Title: Os02g0122500 protein (Os02g0122500) in Oryza sativa [Q6Z728]

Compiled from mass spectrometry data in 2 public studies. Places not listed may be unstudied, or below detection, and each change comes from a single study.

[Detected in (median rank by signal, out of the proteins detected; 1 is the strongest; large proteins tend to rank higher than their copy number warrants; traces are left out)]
* shoot (Oryza sativa with Rhizoctonia solani)	no. 2100 of 4300 (1 study)
* shoot	no. 2300 of 4300 (1 study)
* leaf	no. 3200 of 6200 (1 study)

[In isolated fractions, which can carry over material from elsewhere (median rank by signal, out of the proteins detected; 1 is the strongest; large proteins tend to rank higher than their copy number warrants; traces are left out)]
* shoot, extracellular vesicles (Oryza sativa with Rhizoctonia solani)	no. 410 of 3300 (1 study)
* shoot, extracellular vesicles	no. 780 of 3900 (1 study)